== Negative-ion lipids in cerebral cortex of aged (112-week) versus young (8-week) male C57BL/6J mice ==

Cerebral cortex lipids from male C57BL/6J mice aged 112 weeks were compared with those of 8-week-old mice by reversed-phase LC-MS in negative ion mode. The measured classes include acidic and ethanolamine phospholipids, mitochondrial cardiolipins, myelin glycosphingolipids (sulfatides and hexosylceramides), gangliosides, ceramides and 1-deoxysphingolipids. 1-Deoxysphingolipids are made when serine palmitoyltransferase uses alanine in place of serine.

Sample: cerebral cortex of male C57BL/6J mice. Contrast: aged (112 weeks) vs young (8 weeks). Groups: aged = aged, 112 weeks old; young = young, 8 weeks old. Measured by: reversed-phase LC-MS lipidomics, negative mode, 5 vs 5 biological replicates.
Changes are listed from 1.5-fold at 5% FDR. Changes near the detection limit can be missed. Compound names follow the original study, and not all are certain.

Of 456 compounds tested, 93 were higher and 69 lower in “aged” than in “young”.

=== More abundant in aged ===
Name,Fold change,Same direction in
SHexCer 21:1,8x,5/5
SHexCer 23:2,7.4x,5/5
HexCer with a 21:0 acyl chain,7.3x,5/5
SHexCer 25:1,7x,5/5
HexCer 20:0;O,6.5x,5/5
SHexCer 25:2,6.4x,5/5
HexCer with a 25:2 acyl chain,5.9x,5/5
SHexCer 23:1,5.2x,5/5
LPE O-20:2,4.6x,5/5
HexCer 20:1;O,4.4x,5/5
SHexCer 21:0,4.2x,5/5
HexCer 22:1;O,3.8x,5/5
1-Deoxyceramide 26:0,3.7x,5/5
HexCer with a 23:1 acyl chain,3.7x,5/5
Cer 18:0;O3/23:0,3.5x,5/5
PI 38:2,3.4x,5/5
HexCer 25:1;O,3.3x,5/5
HexCer with a 20:0 acyl chain,3.3x,5/5
PG 42:8,3.3x,5/5
PE O-39:3,3.2x,5/5
PG 34:4,3.2x,5/5
HexCer with a 25:1 acyl chain,3.2x,5/5
LPE 19:1,3.1x,5/5
deoxyCer 25:0,3.1x,5/5
LPG 22:5,3.1x,5/5
PE O-35:3,3.1x,5/5
GT1 21:0,3x,5/5
PE O-37:3,2.9x,5/5
PA 32:1,2.9x,5/5
HexCer 24:2;O,2.9x,5/5
HexCer 25:2;O,2.7x,5/5
HexCer with a 22:1 acyl chain,2.5x,5/5
LPG 20:1,2.5x,5/5
LPS 16:1,2.4x,5/5
LPA 16:1,2.4x,5/5
HexCer with a 24:2 acyl chain,2.3x,5/5
PE O-39:6,2.3x,5/5
SHexCer 24:2,2.3x,5/5
PA 40:4,2.2x,5/5
LPE 20:1,2.2x,5/5
PE 35:2,2.2x,5/5
PG 40:8,2.2x,5/5
LPG 16:1,2.1x,5/5
PE O-34:3,2.1x,5/5
HexCer 24:1;O,2.1x,5/5
HexCer with a 18:1 acyl chain,2.1x,5/5
LPE O-22:2,2x,5/5
LPE O-18:2,2x,5/5
PE O-36:3,2x,5/5
PG 40:9,2x,5/5
PA 34:1,2x,5/5
PS 44:8,2x,5/5
Cer with a 25:1 acyl chain,2x,5/5
GD1 23:2,1.9x,5/5
GD1 23:1,1.9x,5/5
PA 36:1,1.9x,5/5
PG 38:2,1.9x,5/5
PE 35:1,1.9x,5/5
PA 28:0,1.9x,5/5
PE O-38:3,1.9x,5/5
LPA 18:1,1.9x,5/5
PG 38:7,1.8x,5/5
LPG 16:0,1.8x,5/5
PA 30:1,1.8x,5/5
HexCer with a 23:0 acyl chain,1.8x,5/5
LPE 17:1,1.8x,5/5
LPG 18:0,1.7x,5/5
PE 37:5,1.7x,5/5
GT1 22:0,1.7x,5/5
PG 44:11,1.7x,5/5
PA 36:5,1.7x,5/5
PE 39:1,1.7x,5/5
PG 42:11,1.7x,4/5
PE 32:1,1.7x,5/5
PA 34:2,1.7x,5/5
LPS 26:0,1.7x,5/5
PE O-36:7,1.7x,5/5
PA 36:4,1.6x,5/5
LPE 16:1,1.6x,5/5
PG 42:10,1.6x,5/5
PA 32:2,1.6x,5/5
PE O-39:2,1.6x,5/5
GD1 21:0,1.6x,4/5
LPA 20:4,1.6x,5/5
SHexCer 24:1,1.6x,5/5
LPG 22:6,1.6x,5/5
HexCer 22:0;O,1.6x,5/5
HexCer 18:1;O,1.5x,5/5
PG 32:2,1.5x,5/5
SHexCer 22:1,1.5x,5/5
LPG 18:1,1.5x,5/5
PG 38:6,1.5x,5/5
PG 36:3,1.5x,4/5

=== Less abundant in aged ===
Molecule,Fold change,Same direction in
CL 68:4,6.9x,4/4
HexCer with a 26:0 acyl chain,5x,5/5
GT1 16:1,4x,4/4
PG 35:1,3.4x,5/5
PS 40:5,3.3x,5/5
PE 40:9,3.3x,5/5
SHexCer 16:0,3.3x,5/5
PE O-36:1,3.2x,5/5
PG 34:0,3.1x,5/5
CL 72:8,3.1x,5/5
SHexCer 18:0,3x,5/5
PI 36:2,2.9x,5/5
CL 70:6,2.9x,5/5
PE 34:0,2.9x,5/5
CL 70:5,2.9x,5/5
CL 76:11,2.8x,5/5
SHexCer 14:0,2.7x,5/5
PI 40:5,2.7x,5/5
CL 74:10,2.6x,5/5
CL 72:7,2.5x,5/5
SHexCer 17:0,2.5x,5/5
GD1 16:1,2.4x,5/5
deoxyDHCer 18:0,2.4x,4/4
PG 38:4,2.4x,5/5
PE O-34:1,2.4x,5/5
MLCL 56:9,2.4x,5/5
PS 40:9,2.3x,5/5
CL 76:12,2.3x,5/5
SHexCer 18:1,2.3x,5/5
HexCer 26:0;O,2.2x,5/5
deoxyDHCer 24:0,2.2x,5/5
CL 70:7,2.2x,5/5
PS 38:3,2.2x,5/5
MLCL 54:4,2.2x,5/5
GD1 22:2,2.1x,5/5
CL 72:6,2x,5/5
Cer with a 20:0 acyl chain,2x,5/5
FA 14:2,2x,5/5
MLCL 58:10,2x,5/5
GD1 24:3,1.9x,5/5
CL 74:8,1.9x,5/5
SHexCer 16:1,1.9x,5/5
PI 38:3,1.9x,5/5
CL 76:10,1.9x,5/5
CL 68:3,1.9x,5/5
MLCL 56:7,1.9x,5/5
PE O-32:1,1.8x,5/5
SHexCer 24:0,1.8x,5/5
SHexCer 24:3,1.8x,5/5
PE 42:1,1.8x,5/5
HexCer with a 24:0 acyl chain,1.7x,5/5
PS 42:0,1.7x,5/5
PE O-40:2,1.7x,5/5
PE 42:4,1.6x,5/5
SHexCer 22:0,1.6x,5/5
CL 72:5,1.6x,5/5
MLCL 54:6,1.6x,5/5
Cer 18:0;O3/24:0,1.6x,5/5
PG 36:1,1.6x,5/5
PS 38:6,1.6x,5/5
GT1 18:1,1.6x,5/5
PS 40:6,1.5x,5/5
CL 68:2,1.5x,5/5
PA 40:6,1.5x,5/5
GD1 18:1,1.5x,5/5
CL 70:4,1.5x,5/5
PI 38:1,1.5x,5/5
GD1 16:0,1.5x,5/5
PE O-42:7,1.5x,5/5

Several hexosylceramides and sulfatides with odd-numbered chains rise in aged cortex, for example SHexCer 21:1 (8.0-fold) and SHexCer 25:1 (7.0-fold), while shorter saturated sulfatides such as SHexCer 16:0 and 18:0 fall about threefold, pointing to remodelling of myelin glycolipids. Many cardiolipins and a monolysocardiolipin are lower, for example CL 68:4 (6.9-fold) and CL 72:8 (3.1-fold). Some deoxyceramides increase, such as 1-deoxyceramide 26:0 (3.7-fold), though deoxyDHCer 18:0 decreases.